# Sorting nexin-3 (SNX3) in Homo sapiens (entries 1 to 272 of 1089)

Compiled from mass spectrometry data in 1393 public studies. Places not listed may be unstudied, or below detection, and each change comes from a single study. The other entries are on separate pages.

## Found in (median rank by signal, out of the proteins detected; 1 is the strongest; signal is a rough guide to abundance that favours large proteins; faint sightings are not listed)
- vertebra bone marrow | rank 230 of 5400 (1 study)
- motor cortex | rank 180 of 3000 (1 study)
- microglia | rank 310 of 7200 (1 study)
- MD55A3 cells | rank 380 of 7700 (1 study)
- valve interstitial cells | rank 400 of 7600 (1 study)
- hematopoietic stem cells | rank 270 of 3500 (1 study)
- bone marrow reticulocytes | rank 200 of 1700 (1 study)
- leukemic stem/progenitor cells | rank 440 of 7800 (1 study)
- vertebra | rank 380 of 5700 (1 study)
- iPSC-derived macrophages | rank 340 of 4500 (4 studies, 300 to 640)
- lung endothelial cells | rank 490 of 8500 (1 study)
- kidney endothelial cells | rank 490 of 8500 (1 study)
- brain endothelial cells | rank 510 of 8500 (1 study)
- VL-17A cells | rank 440 of 6100 (1 study)
- SK-N-BE(2)-C cells | rank 390 of 4700 (1 study)
- pelvis bone marrow | rank 440 of 5500 (1 study)
- blood outgrowth endothelial cells | rank 540 of 8300 (1 study)
- liver endothelial cells | rank 560 of 8400 (1 study)
- BLM cells | rank 540 of 7700 (1 study)
- cultured adipocytes | rank 480 of 6000 (1 study)
- ReN-derived astrocytes | rank 300 of 2300 (1 study)
- EA.hy926 cells | rank 560 of 7900 (2 studies, 500 to 630)
- endothelial colony forming cells | rank 580 of 8300 (1 study)
- Hs68 cells | rank 220 of 1200 (1 study)
- cardiac endothelial cells | rank 600 of 8400 (1 study)
- A431 cells | rank 510 of 6200 (4 studies, 320 to 820)
- SaOS-2 cells | rank 480 of 5400 (2 studies, 270 to 700)
- mobilized peripheral blood CD34+ cells | rank 600 of 8300 (1 study)
- gingival fibroblasts (Homo sapiens with Human alphaherpesvirus 1) | rank 480 of 5200 (1 study)
- BT-549 cells | rank 520 of 5900 (4 studies, 230 to 1900)
- pelvis | rank 510 of 5400 (1 study)
- SK-MEL-147 cells | rank 620 of 8000 (1 study)
- RCC4 cells | rank 560 of 6300 (1 study)
- germinal vesicle oocytes | rank 560 of 6000 (1 study)
- KM12C cells | rank 590 of 6800 (1 study)
- aortic smooth muscle cells | rank 530 of 5300 (1 study)
- differentiated neurons | rank 420 of 3200 (1 study)
- KM12SM cells | rank 610 of 6700 (1 study)
- melanoma tumor | rank 390 of 2700 (1 study)
- NLF cells | rank 450 of 3600 (1 study)
- entorhinal cortex | rank 530 of 4800 (1 study)
- imBMEP-A cells | rank 460 of 3500 (1 study)
- low-density neutrophils | rank 450 of 3200 (1 study)
- tumor-associated macrophages | rank 550 of 4700 (2 studies, 500 to 600)
- olfactory neuroepithelial cells | rank 440 of 2900 (1 study)
- Purkinje cells | rank 480 of 3400 (1 study)
- coronary artery smooth muscle cells | rank 500 of 3600 (2 studies, 330 to 660)
- WM239A cells | rank 700 of 7200 (1 study)
- Ewing sarcoma cells | rank 710 of 7300 (1 study)
- IMR-90 cells | rank 720 of 7500 (1 study)
- THP-1 cells | rank 560 of 4400 (20 studies, middle half 470 to 940)
- Merkel cell carcinoma xenograft tumor (Homo sapiens with Mus musculus) | rank 870 of 11000 (1 study)
- aortic endothelial cells | rank 660 of 6100 (2 studies, 560 to 770)
- lung adenocarcinoma | rank 590 of 4800 (2 studies, 400 to 780)
- CA1 region of hippocampus | rank 620 of 5300 (1 study)
- LGG275 astrocytoma cells | rank 620 of 5300 (1 study)
- brain microvascular endothelial cells | rank 600 of 4900 (5 studies, 530 to 780)
- melanoma | rank 740 of 7300 (3 studies, 570 to 1300)
- Flp-In 293 cells | rank 760 of 7700 (1 study)
- THP-1 cells (Homo sapiens with Mycobacterium marinum) | rank 480 of 3100 (1 study)
- OV81.2 cells | rank 740 of 7200 (1 study)
- 2-cell embryo | rank 690 of 6100 (1 study)
- hepatic progenitor cells | rank 520 of 3400 (1 study)
- NCI-H660 cells | rank 860 of 9500 (1 study)
- subcutaneous adipose tissue | rank 500 of 3100 (4 studies, 430 to 950)
- stratum corneum | rank 530 of 3500 (1 study)
- SK-OV-3 cells | rank 530 of 3400 (6 studies, 460 to 1100)
- hepatocyte-like cells | rank 520 of 3300 (1 study)
- iPSC-derived midbrain dopaminergic neurons | rank 750 of 6800 (2 studies, 610 to 900)
- kidney tubules | rank 650 of 5000 (1 study)
- skull | rank 600 of 4200 (2 studies, 490 to 700)
- dermal lymphatic endothelial cells | rank 630 of 4600 (1 study)
- QBI-293 cells | rank 780 of 7000 (1 study)
- dermal fibroblasts | rank 680 of 5300 (10 studies, middle half 490 to 860)
- rectal cancer | rank 590 of 4000 (1 study)
- skin organoid epidermis | rank 790 of 7100 (1 study)
- A549-ACE2 cells (Homo sapiens with Severe acute respiratory syndrome-related coronavirus) | rank 710 of 5700 (1 study)
- HMEC-1 cells | rank 550 of 3300 (1 study)
- monocyte-derived macrophages | rank 590 of 3900 (10 studies, middle half 520 to 840)
- HEL cells | rank 710 of 5500 (1 study)
- chorionic villus | rank 250 of 680 (1 study)
- HCA2 fibroblasts | rank 430 of 2000 (1 study)
- HFE145 cells | rank 470 of 2400 (1 study)
- BEAS-2B cells | rank 700 of 5100 (2 studies, 400 to 980)
- HUVEC | rank 770 of 6300 (6 studies, 530 to 1100)
- UT-7 cells | rank 740 of 5900 (1 study)
- SK-MEL-239 cells | rank 670 of 4700 (1 study)
- U251 cells | rank 730 of 5400 (3 studies, 660 to 1000)
- iPSC-derived microglia | rank 700 of 4800 (4 studies, 160 to 980)
- SNU-387 cells | rank 810 of 6300 (2 studies, 320 to 1300)
- pancreatic tumor | rank 730 of 5100 (4 studies, 480 to 2000)
- H1299 cells | rank 880 of 7300 (3 studies, 560 to 920)
- Panc-1 cells | rank 770 of 5600 (8 studies, middle half 710 to 870)
- cerebral cortex | rank 760 of 5500 (5 studies, 660 to 1900)
- testicular peritubular cells | rank 520 of 2600 (2 studies, 250 to 800)
- meningioma | rank 480 of 2100 (1 study)
- BJ-5ta cells | rank 830 of 6400 (1 study)
- platelets | rank 600 of 3300 (6 studies, 360 to 930)
- SK-MEL-28 cells | rank 880 of 7000 (2 studies, 860 to 900)
- medulloblastoma tumor | rank 960 of 8300 (1 study)
- perirhinal cortex | rank 740 of 4900 (1 study)
- HFFF-TERT fibroblasts (Homo sapiens with human cytomegalovirus) | rank 810 of 5800 (1 study)
- synovial fibroblasts | rank 680 of 4100 (2 studies, 470 to 900)
- AGS cells | rank 780 of 5300 (3 studies, 690 to 970)
- cholangiocytes | rank 930 of 7500 (1 study)
- bone marrow mesenchymal stromal cells | rank 750 of 4800 (2 studies, 620 to 880)
- blastocyst | rank 820 of 5800 (1 study)
- skin fibroblasts | rank 660 of 3800 (7 studies, 300 to 970)
- Tig120 fibroblasts | rank 640 of 3500 (1 study)
- left atrium | rank 790 of 5300 (1 study)
- AC16 cells | rank 890 of 6500 (2 studies, 780 to 990)
- HFF-1 cells | rank 760 of 4700 (4 studies, 570 to 1200)
- CHLA-266 cells | rank 580 of 2700 (1 study)
- bone marrow stromal cells | rank 600 of 2800 (2 studies, 330 to 860)
- COR-L24 cells | rank 1000 of 8500 (1 study)
- LX-2 cells | rank 960 of 7300 (2 studies, 600 to 1300)
- astrocytes | rank 710 of 4000 (3 studies, 590 to 1800)
- telencephalic organoids | rank 870 of 5900 (1 study)
- PL-21 cells | rank 860 of 5700 (1 study)
- EOL-1 cells | rank 870 of 5900 (1 study)
- cardiac fibroblasts | rank 650 of 3200 (2 studies, 140 to 1200)
- reticulocytes | rank 390 of 1200 (1 study)
- DAOY cells | rank 890 of 5900 (2 studies, 710 to 1100)
- Mono-Mac-6 cells | rank 900 of 6000 (1 study)
- substantia nigra | rank 810 of 4800 (3 studies, 780 to 1600)
- temporal cortex | rank 800 of 4800 (2 studies, 780 to 830)
- THP-1 macrophages | rank 730 of 4000 (10 studies, middle half 660 to 870)
- chronic lymphocytic leukemia cells | rank 720 of 3800 (3 studies, 300 to 1000)
- CD34+ hematopoietic stem/progenitor cells | rank 980 of 7000 (1 study)
- brain | rank 800 of 4700 (5 studies, 500 to 1400)
- blood neutrophils | rank 690 of 3500 (10 studies, middle half 520 to 870)
- hESC-derived organoids | rank 1000 of 7200 (1 study)
- neuroepithelial stem cells | rank 680 of 3200 (1 study)
- ES-2 cells | rank 830 of 4800 (1 study)
- middle temporal gyrus | rank 680 of 3200 (1 study)
- spleen | rank 680 of 3200 (1 study)
- pericytes (Homo sapiens with Human immunodeficiency virus 1 with Severe acute respiratory syndrome coronavirus 2) | rank 970 of 6500 (1 study)
- articular chondrocytes | rank 1000 of 7200 (1 study)
- HEK293 Flp-In cells | rank 1100 of 8400 (1 study)
- myoblasts (Homo sapiens with Zika virus) | rank 690 of 3300 (1 study)
- pancreatic tumor stroma | rank 530 of 1900 (1 study)
- pericytes (Homo sapiens with Severe acute respiratory syndrome coronavirus 2) | rank 980 of 6500 (1 study)
- neural progenitor cells | rank 980 of 6500 (4 studies, 740 to 3300)
- SW1463 cells | rank 1100 of 8600 (1 study)
- placental villi | rank 690 of 3200 (1 study)
- HK-2 cells | rank 830 of 4600 (2 studies, 270 to 1400)
- JHOC-5 cells | rank 1000 of 6900 (2 studies, 930 to 1100)
- MRC-5 cells | rank 730 of 3500 (3 studies, 710 to 1300)
- KGN cells | rank 790 of 4100 (3 studies, 430 to 880)
- EBC-1 cells | rank 870 of 5000 (2 studies, 820 to 920)
- sensorimotor cortex | rank 700 of 3200 (1 study)
- bronchoalveolar lavage fluid | rank 530 of 1800 (3 studies, 480 to 880)
- double-positive cells | rank 940 of 5800 (1 study)
- A2780 cells | rank 1100 of 7300 (3 studies, 720 to 1800)
- brown adipocytes | rank 690 of 3100 (1 study)
- GSC456 glioblastoma stem cells | rank 1000 of 7000 (1 study)
- NBL-S cells | rank 780 of 3900 (1 study)
- MIA PaCa-2 cells | rank 880 of 5000 (12 studies, middle half 660 to 1200)
- SW480 cells | rank 1000 of 6700 (8 studies, middle half 820 to 1200)
- ovarian tumor | rank 1100 of 7300 (3 studies, 950 to 2400)
- umbilical vein endothelial cells | rank 920 of 5400 (5 studies, 610 to 1400)
- MOLM-13 cells | rank 880 of 4800 (4 studies, 320 to 1100)
- RD cells (Homo sapiens with Enterovirus A71) | rank 640 of 2600 (1 study)
- OPM-2 cells | rank 1100 of 8100 (1 study)
- ARPE-19 cells | rank 1000 of 6600 (2 studies, 570 to 1500)
- bronchial epithelial cells (Homo sapiens with Severe acute respiratory syndrome-related coronavirus) | rank 930 of 5400 (1 study)
- placental villi (Homo sapiens with Zika virus) | rank 720 of 3200 (1 study)
- infrarenal aorta | rank 610 of 2300 (1 study)
- aortic valve | rank 790 of 3800 (1 study)
- SUM159PT cells | rank 950 of 5600 (5 studies, 400 to 2900)
- H1792 cells | rank 690 of 2900 (1 study)
- BT-20 cells | rank 990 of 6000 (2 studies, 710 to 1300)
- NCI-H23 cells | rank 940 of 5400 (2 studies, 920 to 960)
- NB4 cells | rank 900 of 4900 (2 studies, 870 to 920)
- adrenal gland | rank 1000 of 6300 (3 studies, 690 to 1100)
- circulating osteoprogenitor cells | rank 680 of 2900 (1 study)
- medulla-derived Silk-Ovarioids | rank 310 of 580 (1 study)
- SKOV3-IP1 cells | rank 1000 of 6300 (1 study)
- bronchial epithelial cells (Homo sapiens with Severe acute respiratory syndrome coronavirus 2) | rank 940 of 5400 (1 study)
- cancer-associated fibroblasts | rank 1100 of 6700 (2 studies, 490 to 1600)
- SK-MEL-2 cells | rank 1000 of 6600 (1 study)
- stem cell-derived islets | rank 880 of 4700 (1 study)
- carotid atherosclerotic plaque | rank 710 of 3000 (2 studies, 590 to 830)
- HPNE cells | rank 910 of 4900 (1 study)
- NCI-H2030 cells | rank 970 of 5600 (2 studies, 850 to 1100)
- MV4-11 cells | rank 1000 of 6300 (6 studies, 540 to 1300)
- limbal epithelial stem cells | rank 840 of 4100 (1 study)
- ECRF24 cells | rank 750 of 3300 (1 study)
- fibroblasts | rank 1100 of 6800 (5 studies, 300 to 2400)
- skull bone marrow | rank 860 of 4300 (1 study)
- white matter | rank 660 of 2600 (5 studies, 470 to 1600)
- liver sinusoidal endothelial cells | rank 1100 of 6800 (1 study)
- anterior lens capsule | rank 980 of 5500 (1 study)
- peripheral blood mononuclear cells | rank 1000 of 6100 (4 studies, 740 to 1600)
- glioblastoma | rank 780 of 3400 (8 studies, middle half 550 to 980)
- head and neck squamous cell carcinoma tumor | rank 1300 of 9200 (1 study)
- Hs 578T cells | rank 1000 of 5600 (2 studies, 380 to 1600)
- pheochromocytoma cells | rank 800 of 3600 (1 study)
- neurons | rank 1000 of 5800 (1 study)
- hippocampal graft (Homo sapiens with Mus musculus) | rank 1200 of 7600 (1 study)
- THP-1 cells (Homo sapiens with Semliki Forest virus) | rank 940 of 4900 (1 study)
- RPTEC/TERT1 cells | rank 780 of 3300 (2 studies, 620 to 930)
- C3A cells | rank 790 of 3400 (1 study)
- PNT1A cells | rank 980 of 5300 (1 study)
- liver metastasis | rank 1100 of 7000 (1 study)
- A549-ACE2 cells (Homo sapiens with Severe acute respiratory syndrome coronavirus 2) | rank 1000 of 5400 (2 studies, 750 to 1200)
- alveoli | rank 510 of 1400 (1 study)
- keratinocytes | rank 870 of 4100 (6 studies, 580 to 1200)
- OCI-AML3 cells | rank 900 of 4300 (3 studies, 860 to 1000)
- DU145 cells | rank 1100 of 6200 (2 studies, 910 to 1200)
- A549-ACE2 cells | rank 1000 of 5400 (2 studies, 690 to 1300)
- fibroblastic foci | rank 610 of 2000 (2 studies, 610 to 620)
- MM6 cells | rank 1100 of 5900 (1 study)
- HCC1937 cells | rank 880 of 4100 (1 study)
- SET-2 cells | rank 1100 of 5900 (1 study)
- oral squamous cell carcinoma | rank 940 of 4600 (1 study)
- choroid plexus organoids | rank 1100 of 6300 (1 study)
- tubulointerstitium | rank 500 of 1300 (1 study)
- brainstem | rank 880 of 4000 (1 study)
- mature monocyte-derived dendritic cells | rank 860 of 3800 (1 study)
- colon cancer cells | rank 1100 of 6100 (1 study)
- HUVEC-CS cells | rank 1100 of 5900 (1 study)
- SKM-1 cells | rank 1100 of 6000 (1 study)
- BE(2)-C cells | rank 1000 of 5400 (2 studies, 540 to 1500)
- iPSC-derived myoblasts | rank 1100 of 5700 (1 study)
- OCI-AML5 cells | rank 1100 of 5900 (1 study)
- mature monocyte-derived dendritic cells (Homo sapiens with human herpesvirus 2) | rank 870 of 3800 (1 study)
- kidney | rank 770 of 3000 (9 studies, middle half 720 to 1000)
- trophoblast stem cells | rank 1000 of 5200 (2 studies, 880 to 1200)
- cortex-derived Silk-Ovarioids | rank 340 of 580 (1 study)
- bronchial epithelial cells | rank 870 of 3700 (3 studies, 280 to 2100)
- placenta | rank 640 of 2000 (2 studies, 620 to 660)
- lentoid bodies | rank 1300 of 8700 (1 study)
- left ventricle myocardium | rank 760 of 2800 (1 study)
- meninges | rank 760 of 2800 (2 studies, 370 to 1100)
- dentate gyrus | rank 1000 of 4900 (1 study)
- N/TERT keratinocytes | rank 990 of 4700 (1 study)
- RD cells | rank 1300 of 7700 (2 studies, 1100 to 1400)
- gastric cancer cell lines | rank 1300 of 7500 (1 study)
- right atrium | rank 1100 of 5200 (2 studies, 780 to 1300)
- HFF-1 cells (Homo sapiens with Human betaherpesvirus 5) | rank 1000 of 5100 (1 study)
- lung | rank 850 of 3400 (9 studies, middle half 730 to 1200)
- iPSC-derived astrocytes (Homo sapiens with JC polyomavirus) | rank 1300 of 7600 (1 study)
- monocyte-derived dendritic cells | rank 670 of 2100 (1 study)
- MFM223 and MDA-MB-231 cells | rank 1200 of 6900 (1 study)
- differentiated neural progenitor cells | rank 1100 of 5900 (1 study)
- gastric tumor tissue | rank 560 of 1500 (1 study)
- monocyte-derived mature dendritic cells | rank 910 of 3900 (1 study)
- K562 cells | rank 1100 of 5900 (24 studies, middle half 740 to 1500)
- foreskin fibroblasts | rank 800 of 3000 (3 studies, 530 to 1600)
- SIG-M5 cells | rank 1100 of 5800 (1 study)
- PC-3 cells | rank 1200 of 6600 (8 studies, middle half 930 to 1400)
- primary hepatocytes | rank 1000 of 4900 (3 studies, 900 to 1400)
- neutrophils | rank 790 of 2900 (5 studies, 590 to 970)
- U-87 MG cells | rank 1100 of 5200 (4 studies, 610 to 1200)
- KG-1 cells | rank 1200 of 6000 (1 study)
- LNCaP AI cells | rank 1200 of 6700 (1 study)
- KM12 cells | rank 1200 of 6700 (1 study)
- bronchoalveolar lavage fluid (Homo sapiens with Severe acute respiratory syndrome coronavirus 2) | rank 400 of 720 (1 study)
- gastric tumor stroma | rank 590 of 1500 (1 study)
- esophagus | rank 1000 of 4600 (4 studies, 450 to 1800)
- LN-18 cells | rank 710 of 2300 (1 study)
- OCI-AML2 cells | rank 1100 of 5200 (2 studies, 1000 to 1100)
- induced neurons | rank 1100 of 5900 (5 studies, 470 to 3900)
- LUHMES cells | rank 1000 of 4700 (2 studies, 930 to 1100)
- monocyte-derived mature dendritic cells (Homo sapiens with Human alphaherpesvirus 1) | rank 940 of 3900 (1 study)
- QH cells | rank 890 of 3500 (1 study)
- HFFF-TERT fibroblasts (Homo sapiens with Vaccinia virus) | rank 1300 of 6900 (2 studies, 1100 to 1400)
- iPSC-derived astrocytes | rank 1200 of 6800 (4 studies, 540 to 1600)
- glomeruli | rank 600 of 1600 (3 studies, 72 to 980)
- HFFF2 cells | rank 1200 of 6700 (1 study)
- Huh1 cells | rank 1200 of 5900 (2 studies, 720 to 1600)